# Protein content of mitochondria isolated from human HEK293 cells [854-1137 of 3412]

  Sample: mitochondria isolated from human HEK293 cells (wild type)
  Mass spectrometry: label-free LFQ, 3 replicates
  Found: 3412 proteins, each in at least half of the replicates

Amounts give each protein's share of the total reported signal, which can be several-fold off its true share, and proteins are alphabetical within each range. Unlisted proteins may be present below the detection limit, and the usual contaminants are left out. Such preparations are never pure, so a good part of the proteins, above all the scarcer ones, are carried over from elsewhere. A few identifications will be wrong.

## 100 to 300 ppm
AAAS: usual location: nucleus and nuclear pore complex; ABCB7: usual location: mitochondrion; ACSF3: usual location: mitochondrion; ACSS1: usual location: mitochondrion; ADAM10: usual location: cell membrane and Golgi; ADD1: usual location: cytoplasm and cytoskeleton; ADD3: usual location: cytoplasm and cytoskeleton; AHCY: usual location: cytoplasm and melanosome; ALG1: usual location: endoplasmic reticulum; ANO6: usual location: cell membrane; ANP32B: usual location: nucleus and cytoplasm; AP1B1: usual location: Golgi and cytoplasmic vesicle; AP2A2: usual location: cell membrane and membrane; ARL8B: usual location: late endosome membrane and lysosome; ARMC10: usual location: endoplasmic reticulum and mitochondrion; ASPH: usual location: endoplasmic reticulum and sarcoplasmic reticulum membrane; ATL2: usual location: endoplasmic reticulum; ATP13A1: usual location: endoplasmic reticulum; ATPAF1: usual location: mitochondrion; AUP1: usual location: endoplasmic reticulum and lipid droplet.
BCL2L13: usual location: mitochondrion and nucleus; BPNT2: usual location: Golgi; BRI3BP: usual location: mitochondrion; CAD: usual location: cytoplasm and nucleus; CAP1: usual location: cell membrane; CCDC51: usual location: mitochondrion; CCNB3: usual location: nucleus; CD276: usual location: membrane; CD55: usual location: cell membrane and secreted; CDK1: usual location: nucleus and cytoplasm; CDK5RAP3: usual location: endoplasmic reticulum and cytoplasm; CERS2: usual location: endoplasmic reticulum; CHCHD6: usual location: mitochondrion; CHP1: usual location: nucleus and cytoplasm; CLGN: usual location: endoplasmic reticulum; CLPTM1L: usual location: endoplasmic reticulum; CLTA: usual location: cytoplasmic vesicle membrane and membrane; CMC1: usual location: mitochondrion; CNNM3: usual location: cell membrane; CNTN1: usual location: cell membrane.
COQ9: usual location: mitochondrion; COX15: usual location: mitochondrion; COX6A1: usual location: mitochondrion; CREG1: usual location: secreted; CROCC: usual location: cytoplasm and cytoskeleton; CSRP2: usual location: nucleus; CTSL: usual location: lysosome and apical cell membrane; CXADR: usual location: cell membrane and basolateral cell membrane; DAD1: usual location: endoplasmic reticulum; DAG1: usual location: secreted and extracellular space; DCXR: usual location: membrane; DDX17: usual location: nucleus and nucleolus; DDX6: usual location: cytoplasm and p-body; DHCR24: usual location: endoplasmic reticulum and Golgi; DHCR7: usual location: endoplasmic reticulum; DHX9: usual location: nucleus and nucleoplasm; DNAJB11: usual location: endoplasmic reticulum; DNAJC19: usual location: mitochondrion; DNAJC3: usual location: endoplasmic reticulum; DNM2: usual location: cytoplasm and cytoskeleton.
DTYMK; DYNC1I2: usual location: cytoplasm and cytoskeleton; DYNC1LI1: usual location: cytoplasm and chromosome; EARS2: usual location: mitochondrion; ECSIT: usual location: cytoplasm and nucleus; EEF1B2; EEF1D: usual location: nucleus; EFNB1: usual location: cell membrane and membrane raft; EHD4: usual location: early endosome membrane and recycling endosome membrane; EIF1AX/EIF1AY: usual location: cytoplasm; EIF3A: usual location: cytoplasm; ELAC2: usual location: mitochondrion and nucleus; EMC2: usual location: endoplasmic reticulum; EMC7: usual location: endoplasmic reticulum; EMC8: usual location: endoplasmic reticulum; ENAH: usual location: cytoplasm and cytoskeleton; EPCAM: usual location: lateral cell membrane and cell junction; FAHD1: usual location: mitochondrion and cytoplasm; FAR1: usual location: peroxisome; FARP2.
FASTKD5: usual location: mitochondrion; FKBP11: usual location: membrane; FKBP2: usual location: endoplasmic reticulum; FKBP3: usual location: nucleus; FMNL2: usual location: cytoplasm; FSCN1: usual location: cytoplasm and cytosol; FUCA2: usual location: secreted; GAA: usual location: lysosome; GADD45GIP1: usual location: mitochondrion and nucleus; GARS1: usual location: cytoplasm and cell projection; GART; GATB: usual location: mitochondrion; GATC: usual location: mitochondrion; GHITM: usual location: mitochondrion; GNA11: usual location: cell membrane and cytoplasm; GNA13: usual location: cell membrane and melanosome; GNPAT: usual location: peroxisome; GOLGA5: usual location: Golgi; GOLM1: usual location: Golgi; GPC4: usual location: cell membrane and secreted.
GPT2; GRAMD1A: usual location: endoplasmic reticulum and cell membrane; GSTK1: usual location: peroxisome; GSTO1: usual location: cytoplasm and cytosol; GTF2I: usual location: cytoplasm and nucleus; GUK1: usual location: photoreceptor inner segment and cytoplasm; H2AZ2/H2AZ1: usual location: nucleus and chromosome; HAGH: usual location: mitochondrion and cytoplasm; HEBP1: usual location: cytoplasm; HIBADH: usual location: mitochondrion; HINT1: usual location: cytoplasm and nucleus; HINT2: usual location: mitochondrion; HIP1: usual location: cytoplasm and nucleus; HM13: usual location: endoplasmic reticulum and membrane; HNRNPD: usual location: nucleus and cytoplasm; HPRT1: usual location: cytoplasm; HRAS: usual location: cell membrane and Golgi; HSPA4: usual location: cytoplasm; IBA57: usual location: mitochondrion; IDI1: usual location: peroxisome.
IGF1R: usual location: cell membrane; IGF2BP3: usual location: nucleus and cytoplasm; ILVBL: usual location: endoplasmic reticulum; ITGA6: usual location: cell membrane; ITGAV: usual location: cell membrane and cell junction; KARS1: usual location: cytoplasm and cytosol; KGD4: usual location: mitochondrion; KHSRP: usual location: nucleus and cytoplasm; KIAA2013: usual location: membrane; KIDINS220: usual location: membrane and late endosome; KIF14: usual location: nucleus and cytoplasm; KPNA2: usual location: cytoplasm and nucleus; KRAS: usual location: cell membrane and endomembrane system; KRT19; LAMTOR1: usual location: lysosome and late endosome membrane; LAMTOR5: usual location: lysosome and cytoplasm; LCLAT1: usual location: endoplasmic reticulum; LEMD2: usual location: nucleus and cytoplasm; LGALS3: usual location: cytoplasm and nucleus; LGMN: usual location: lysosome.
LPCAT1: usual location: endoplasmic reticulum and Golgi; LRP2: usual location: apical cell membrane and endosome lumen; LRRC1: usual location: cytoplasm and membrane; MAN2B1: usual location: lysosome; MARS2: usual location: mitochondrion; MAVS: usual location: mitochondrion and peroxisome; MECR: usual location: mitochondrion and cytoplasm; MESD: usual location: endoplasmic reticulum; MFF: usual location: mitochondrion and peroxisome; MFN2: usual location: mitochondrion; MGME1: usual location: mitochondrion; MIA2: usual location: endoplasmic reticulum; MIPOL1; MOSPD2: usual location: endoplasmic reticulum; MRPL1: usual location: mitochondrion; MRPL14: usual location: mitochondrion; MRPL3: usual location: mitochondrion; MRPL4: usual location: mitochondrion; MRPL50: usual location: mitochondrion; MRPS14: usual location: mitochondrion.
MRPS24: usual location: mitochondrion; MRPS26: usual location: mitochondrion; MRPS28: usual location: mitochondrion; MRPS33: usual location: mitochondrion; MT-CO1: usual location: mitochondrion; MTARC1: usual location: mitochondrion and membrane; MTIF2: usual location: mitochondrion; MYL1/MYL3; MYO6: usual location: Golgi and nucleus; NDC1: usual location: nucleus and nuclear pore complex; NDUFA12: usual location: mitochondrion; NDUFA2: usual location: mitochondrion; NDUFA3: usual location: mitochondrion; NDUFA6: usual location: mitochondrion; NDUFAF1: usual location: mitochondrion; NDUFAF7: usual location: mitochondrion; NDUFB5: usual location: mitochondrion; NDUFB6: usual location: mitochondrion; NDUFS4: usual location: mitochondrion; NECTIN2: usual location: cell membrane.
NENF: usual location: secreted and extracellular space; NOTCH2: usual location: cell membrane and nucleus; NPTN: usual location: cell membrane and postsynaptic density; NSUN2: usual location: nucleus and nucleolus; NT5C3A: usual location: cytoplasm and endoplasmic reticulum; NUDC: usual location: cytoplasm and cytoskeleton; NUP62: usual location: nucleus and nuclear pore complex; OSBP: usual location: cytoplasm and cytosol; P3H1: usual location: endoplasmic reticulum and secreted; PABPC4: usual location: cytoplasm; PCBP1: usual location: nucleus and cytoplasm; PCCA: usual location: mitochondrion; PCCB: usual location: mitochondrion; PCK2: usual location: mitochondrion; PCYOX1: usual location: lysosome; PDCD5; PDCD6IP: usual location: cytoplasm and cytosol; PEBP1: usual location: cytoplasm; PLOD3: usual location: rough endoplasmic reticulum and endoplasmic reticulum; PODXL: usual location: apical cell membrane and cell projection.
POGLUT3: usual location: endoplasmic reticulum; PPOX: usual location: mitochondrion; PPP1R9B: usual location: cytoplasm and cytoskeleton; PPT1: usual location: lysosome and secreted; PRCP: usual location: lysosome; PREB: usual location: endoplasmic reticulum and nucleus; PRPS1; PTP4A2: usual location: cell membrane and early endosome; PTPN11: usual location: cytoplasm and nucleus; PTRH2: usual location: mitochondrion; PVR: usual location: cell membrane and secreted; RAB14: usual location: recycling endosome and early endosome membrane; RAB21: usual location: endoplasmic reticulum and Golgi; RARS2: usual location: mitochondrion; RBMX/RBMXL1: usual location: nucleus; RCC2: usual location: nucleus and nucleolus; RER1: usual location: Golgi; RHOT1: usual location: mitochondrion; RPL13A/RPL13AP3: usual location: cytoplasm; RPL22: usual location: cytoplasm.
RPL35A: usual location: cytoplasm; RPL36: usual location: cytoplasm and cytosol; RPL36AL/RPL36A: usual location: cytoplasm; RPS10/RPS10P5: usual location: cytoplasm and nucleus; RPS14: usual location: cytoplasm and nucleus; RPS17: usual location: cytoplasm and nucleus; RPS19: usual location: cytoplasm and nucleus; RPS5: usual location: cytoplasm and nucleus; RPS6: usual location: cytoplasm and nucleus; RPS9: usual location: cytoplasm and nucleus; RPSA: usual location: cell membrane and cytoplasm; S100A10; SCARB1: usual location: cell membrane and membrane; SDHC: usual location: mitochondrion; SEC11A: usual location: endoplasmic reticulum; SEC61B: usual location: endoplasmic reticulum; SEPTIN11: usual location: cytoplasm and cytoskeleton; SEPTIN2: usual location: cytoplasm and cytoskeleton; SEPTIN9: usual location: cytoplasm and cytoskeleton; SFPQ: usual location: nucleus and cytoplasm.
SGPL1: usual location: endoplasmic reticulum; SKP1; SLC25A19: usual location: mitochondrion; SLC27A2: usual location: endoplasmic reticulum and peroxisome; SLC29A1: usual location: basolateral cell membrane and apical cell membrane; SLC2A1: usual location: cell membrane and melanosome; SLC38A1: usual location: cell membrane; SLC39A14: usual location: cell membrane and apical cell membrane; SLC7A5: usual location: apical cell membrane and cell membrane; SLIT2: usual location: secreted; SMC3: usual location: nucleus and chromosome; SMIM12: usual location: membrane; SOD1: usual location: cytoplasm and nucleus; STMN1: usual location: cytoplasm and cytoskeleton; STRAP: usual location: cytoplasm and nucleus; STT3B: usual location: endoplasmic reticulum; STX12: usual location: endosome membrane and Golgi; STX4: usual location: cell membrane and cell projection; TAMM41: usual location: mitochondrion; TAOK1: usual location: cytoplasm.
TARS1: usual location: cytoplasm; TFB2M: usual location: mitochondrion; THNSL1; TIMM8A: usual location: mitochondrion; TM9SF2: usual location: endosome membrane and Golgi; TMED7/TICAM2: usual location: endoplasmic reticulum and Golgi; TMEM205: usual location: membrane; TMEM214: usual location: endoplasmic reticulum; TMEM33: usual location: endoplasmic reticulum and melanosome; TOMM20: usual location: mitochondrion; TOP2A: usual location: cytoplasm and nucleus; TPM4: usual location: cytoplasm and cytoskeleton; TRMU: usual location: mitochondrion; TSPAN3: usual location: membrane; TXN: usual location: nucleus and cytoplasm; UBE2I: usual location: nucleus and cytoplasm; UBE2N/UBE2NL: usual location: nucleus and cytoplasm; UGGT1: usual location: endoplasmic reticulum; UQCC2: usual location: mitochondrion; VAMP2: usual location: cytoplasmic vesicle and secretory vesicle.
VARS1; VCL: usual location: cell membrane and cell junction; WARS2: usual location: mitochondrion; XRCC6: usual location: nucleus and chromosome.